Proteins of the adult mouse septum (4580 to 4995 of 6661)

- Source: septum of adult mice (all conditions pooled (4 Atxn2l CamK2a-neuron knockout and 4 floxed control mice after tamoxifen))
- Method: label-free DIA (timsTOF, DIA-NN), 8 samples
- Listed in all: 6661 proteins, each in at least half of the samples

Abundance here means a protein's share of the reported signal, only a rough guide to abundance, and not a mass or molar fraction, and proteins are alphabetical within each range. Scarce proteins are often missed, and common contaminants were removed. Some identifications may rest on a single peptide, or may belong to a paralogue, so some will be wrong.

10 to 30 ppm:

| gene name | name | organism |
| --- | --- | --- |
| ABCG4 |  |  |
| ACSS3 |  |  |
| ADARB1 |  |  |
| AFF4 |  |  |
| AKAP1 |  |  |
| AKAP13 |  |  |
| ALG9 |  |  |
| ALS2 |  |  |
| AMZ2 |  |  |
| ANKHD1 |  |  |
| ANKRD13D |  |  |
| ANO6 |  |  |
| ANPEP |  |  |
| AP3M1 |  |  |
| ARAP2 |  |  |
| ARHGAP18 |  |  |
| ARHGAP24 |  |  |
| ARHGEF10 |  |  |
| ARL14EP |  |  |
| ATG4C |  |  |
| ATP11A |  |  |
| BAG3 |  |  |
| BCL11B |  |  |
| BLOC1S1 |  |  |
| BRAP |  |  |
| CARMIL1 |  |  |
| CBR4 |  |  |
| CCDC115 | Vacuolar ATPase assembly protein VMA22 | Rhinopithecus bieti |
| Ccdc127 | CC127 protein | Chionis minor |
| CCDC134 | Coiled-coil domain-containing protein 134 isoform X2 | Carlito syrichta |
| CCDC149 | Coiled-coil domain containing 149 | Naja naja |
| CCDC86 |  |  |
| CDC27 |  |  |
| CEP41 |  |  |
| CERS2 |  |  |
| CHD2 |  |  |
| CHD3 |  |  |
| CHD5 |  |  |
| CHDH |  |  |
| CIAO3 |  |  |
| CLEC2L |  |  |
| CNN1 |  |  |
| CNOT11 |  |  |
| COG5 |  |  |
| COL14A1 |  |  |
| COQ5 |  |  |
| COX15 |  |  |
| COX7A2L |  |  |
| CPLX3 |  |  |
| CPSF2 |  |  |
| CREB1 |  |  |
| CSNK1G3 |  |  |
| CTNNAL1 |  |  |
| DARS2 |  |  |
| DCUN1D5 |  |  |
| DDX3Y |  |  |
| DEPDC5 |  |  |
| DHFR2 |  |  |
| DHX38 |  |  |
| DIDO1 |  |  |
| DNAAF10 |  |  |
| DNAJC19 |  |  |
| DNAJC9 |  |  |
| DPF2 |  |  |
| EARS2 |  |  |
| ECSIT |  |  |
| EIF2B4 |  |  |
| EIF6 |  |  |
| ELAVL2 |  |  |
| ERAP1 |  |  |
| EXOSC1 |  |  |
| FAM169A | Soluble lamin-associated protein of 75 kDa isoform X2 | Neomonachus schauinslandi |
| Fam172a | F172A regulator | Pygoscelis papua |
| FBN1 |  |  |
| FBXO44 |  |  |
| FGF2 |  |  |
| FGFR2 |  |  |
| FHIP1B |  |  |
| FKBP9 |  |  |
| FLRT3 |  |  |
| FNDC3A |  |  |
| FRMD5 |  |  |
| FRMPD3 |  |  |
| GBA1 |  |  |
| GFM2 |  |  |
| GFOD1 |  |  |
| GLRA2 |  |  |
| GLRX2 |  |  |
| GPR37 |  |  |
| GRIK2 |  |  |
| GRSF1 |  |  |
| GTDC1 |  |  |
| GTF3C3 |  |  |
| GTPBP4 |  |  |
| GUF1 |  |  |
| HBS1L |  |  |
| HCN4 |  |  |
| HDAC8 |  |  |
| HS2ST1 |  |  |
| HSPA14 |  |  |
| HSPB1 |  |  |
| ICA1L |  |  |
| INPP5B |  |  |
| INTS13 |  |  |
| ISLR2 |  |  |
| ITPR3 |  |  |
| JPH1 |  |  |
| JPH3 |  |  |
| KAT8 |  |  |
| KBTBD2 |  |  |
| KCNH5 |  |  |
| KCNIP3 |  |  |
| KCNQ3 |  |  |
| KCNQ5 |  |  |
| KCNT2 |  |  |
| KCTD21 |  |  |
| KDM1A |  |  |
| KEAP1 |  |  |
| KIF1C |  |  |
| KIT |  |  |
| KPNA6 |  |  |
| LAMP5 |  |  |
| LARP4B |  |  |
| LIG3 |  |  |
| LMCD1 |  |  |
| LPCAT2 |  |  |
| LRRTM2 |  |  |
| MAPKAP1 |  |  |
| MBD2 |  |  |
| MBNL1 |  |  |
| MED29 |  |  |
| MED30 |  |  |
| MID1IP1 |  |  |
| MIF4GD |  |  |
| MIGA1 |  |  |
| MINDY3 |  |  |
| MLYCD |  |  |
| MOB2 |  |  |
| MRGBP |  |  |
| MRPL17 |  |  |
| MRPL47 |  |  |
| MRPS35 |  |  |
| MRPS9 |  |  |
| MSTO1 |  |  |
| MTCL1 |  |  |
| MTR |  |  |
| MYO1E |  |  |
| MYO9A |  |  |
| NACAD |  |  |
| NCOA1 |  |  |
| NDN |  |  |
| NELFE |  |  |
| NETO1 |  |  |
| NFIX |  |  |
| NINJ1 |  |  |
| NKAIN1 |  |  |
| NKAIN2 |  |  |
| NPHP4 |  |  |
| NPR2 |  |  |
| NPY |  |  |
| NRP2 |  |  |
| NTNG1 |  |  |
| NTNG2 |  |  |
| NUAK1 |  |  |
| NUB1 |  |  |
| NUP50 |  |  |
| ODF2 |  |  |
| OLFM3 |  |  |
| OSBPL7 |  |  |
| OTUD4 |  |  |
| PAK4 |  |  |
| PBXIP1 |  |  |
| PDZD11 |  |  |
| PELI1 |  |  |
| PHIP |  |  |
| PHLPP1 |  |  |
| PI4KB |  |  |
| PNKD |  |  |
| POFUT2 |  |  |
| POLD1 |  |  |
| POLR2C |  |  |
| POLR3D |  |  |
| PPP4R2 |  |  |
| PPT2 |  |  |
| PTBP3 |  |  |
| PTPRM |  |  |
| RAI14 |  |  |
| RASGRP2 |  |  |
| RHOF |  |  |
| RLBP1 |  |  |
| RMDN2 |  |  |
| RMND1 |  |  |
| RND2 |  |  |
| RNF112 |  |  |
| Rnf113a | Ring finger protein 113A1 | Peromyscus maniculatus |
| RSF1 |  |  |
| RTN4RL2 |  |  |
| SAMHD1 |  |  |
| SCFD2 |  |  |
| SCGN |  |  |
| SDF4 |  |  |
| SEMA4D |  |  |
| SEMA6D |  |  |
| SGPL1 |  |  |
| SGSM2 |  |  |
| SHC2 |  |  |
| SIN3B |  |  |
| SIPA1L2 |  |  |
| SLC12A4 |  |  |
| SLC18A2 |  |  |
| SLC25A24 |  |  |
| SLC43A2 |  |  |
| SLC4A3 |  |  |
| SLITRK3 |  |  |
| SLITRK4 |  |  |
| SLTM |  |  |
| SMARCB1 |  |  |
| SMARCD3 |  |  |
| SMG1 |  |  |
| SMG9 |  |  |
| SMPD4 |  |  |
| SMYD5 |  |  |
| SNAPIN |  |  |
| SNX13 |  |  |
| SNX14 |  |  |
| SNX19 |  |  |
| SORBS3 |  |  |
| SOWAHA |  |  |
| SP4 |  |  |
| SREK1 |  |  |
| SSR3 |  |  |
| STK10 |  |  |
| STRIP2 |  |  |
| SYMPK |  |  |
| TAPT1 |  |  |
| TBCEL |  |  |
| TBL3 |  |  |
| TBR1 |  |  |
| TECPR2 |  |  |
| TERF2IP |  |  |
| THRA |  |  |
| THSD7A |  |  |
| TLE5 |  |  |
| TMBIM6 |  |  |
| TMEM161B | Transmembrane protein 161B | Phocoena sinus |
| TMLHE |  |  |
| TNFAIP1 |  |  |
| TOP3B |  |  |
| TPH1 |  |  |
| TRAF7 |  |  |
| TRIM36 |  |  |
| TRMT10C |  |  |
| TSPYL4 |  |  |
| TTLL5 |  |  |
| UBE2D3 |  |  |
| UBE2J2 |  |  |
| UBL7 |  |  |
| UGDH |  |  |
| ULK1 |  |  |
| USF1 |  |  |
| USP54 |  |  |
| VIP |  |  |
| VWF |  |  |
| WIPF2 |  |  |
| XAB2 |  |  |
| XRN1 |  |  |
| ZFAND3 |  |  |
| ZFYVE27 |  |  |
| ZMYND8 |  |  |
| ZNF385B | Zinc finger protein 385B isoform X9 | Pogona vitticeps |
| ZNF644 |  |  |
| ZNFX1 |  |  |

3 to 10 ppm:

| gene | protein | organism |
| --- | --- | --- |
| ACAP3 |  |  |
| ACOT8 |  |  |
| ACSL5 |  |  |
| AP4E1 |  |  |
| ARFGAP3 |  |  |
| ATG2A |  |  |
| C9orf78 |  |  |
| CAMK2N1 |  |  |
| CC2D1A |  |  |
| CC2D1B |  |  |
| CCDC92B |  |  |
| CCSER2 |  |  |
| CELF3 |  |  |
| CFAP300 | Cilia- and flagella-associated protein 300 | Monodelphis domestica |
| COIL |  |  |
| COL25A1 |  |  |
| CORO2A |  |  |
| CPSF4 |  |  |
| CRNKL1 |  |  |
| DEPTOR |  |  |
| DHPS |  |  |
| DNAJC27 |  |  |
| DNAL4 |  |  |
| DPY19L1 |  |  |
| DVL3 |  |  |
| DZANK1 |  |  |
| EIF2B5 |  |  |
| EPHA6 |  |  |
| ERBB4 |  |  |
| ETFBKMT |  |  |
| FBXO38 |  |  |
| FHOD3 |  |  |
| FIG4 |  |  |
| FKBP10 |  |  |
| FMO1 |  |  |
| FOXK1 |  |  |
| FSTL5 |  |  |
| GABPA |  |  |
| GABRA3 |  |  |
| GALM |  |  |
| GAS2L1 |  |  |
| GLA |  |  |
| GNPAT |  |  |
| GPATCH11 |  |  |
| GRWD1 |  |  |
| GTF2A1 |  |  |
| HAGHL |  |  |
| HERC2 |  |  |
| ID4 |  |  |
| IFT140 |  |  |
| IFT172 |  |  |
| IFT52 |  |  |
| IGSF3 |  |  |
| INPP5J |  |  |
| KCNC1 |  |  |
| KCNJ3 |  |  |
| KCTD10 |  |  |
| KCTD13 |  |  |
| KIF21B |  |  |
| MAP3K12 |  |  |
| MAP3K13 |  |  |
| MAX |  |  |
| MED7 |  |  |
| METTL13 |  |  |
| MGRN1 |  |  |
| MIB2 |  |  |
| MKRN1 |  |  |
| MOSPD1 |  |  |
| MPPED2 |  |  |
| MRE11 |  |  |
| MRPS7 |  |  |
| MTA3 |  |  |
| MTMR3 |  |  |
| MYOF |  |  |
| NAT10 |  |  |
| NEURL1B |  |  |
| NFKB1 |  |  |
| NME3 |  |  |
| NMNAT2 |  |  |
| NUDT4 |  |  |
| OGFOD1 |  |  |
| OLFM2 |  |  |
| P4HTM |  |  |
| PARL |  |  |
| PATL1 |  |  |
| PCDHAC2 |  |  |
| PCMTD1 |  |  |
| PCYOX1 |  |  |
| PHC2 |  |  |
| PKN2 |  |  |
| POLR1D |  |  |
| POLR2H |  |  |
| POMC |  |  |
| PRKAG2 |  |  |
| PRKD1 |  |  |
| RALGPS1 |  |  |
| RALGPS2 |  |  |
| RASGRP1 |  |  |
| RBBP5 |  |  |
| RBM27 |  |  |
| RFX3 |  |  |
| RIN2 |  |  |
| RNF146 |  |  |
| RNF150 |  |  |
| RPIA |  |  |
| RPS6KA6 |  |  |
| RWDD2A |  |  |
| SEC24D |  |  |
| SEL1L |  |  |
| SERF2 |  |  |
| SETD2 |  |  |
| SLC22A23 |  |  |
| SLC9A5 |  |  |
| SNRNP27 |  |  |
| SNX33 |  |  |
| SOAT1 |  |  |
| SPATS2L |  |  |
| SPG21 |  |  |
| SRF |  |  |
| STARD5 |  |  |
| SYNM |  |  |
| TACO1 |  |  |
| TAMM41 |  |  |
| TFIP11 |  |  |
| THUMPD3 |  |  |
| TLNRD1 |  |  |
| TM9SF4 |  |  |
| TMEM132E | Transmembrane protein 132E | Ursus americanus |
| TMEM214 | Transmembrane protein 214 | Coturnix japonica |
| TRAK1 |  |  |
| TUB |  |  |
| UBL3 |  |  |
| UNC13B |  |  |
| USP12 |  |  |
| WDR70 |  |  |
| WIPI1 |  |  |
| WWP2 |  |  |
| XRCC6 |  |  |
| YEATS4 |  |  |
| ZIC2 |  |  |
| ZMAT3 |  |  |
| ZMYND11 |  |  |
| ZNF143 |  |  |
| ZNF148 |  |  |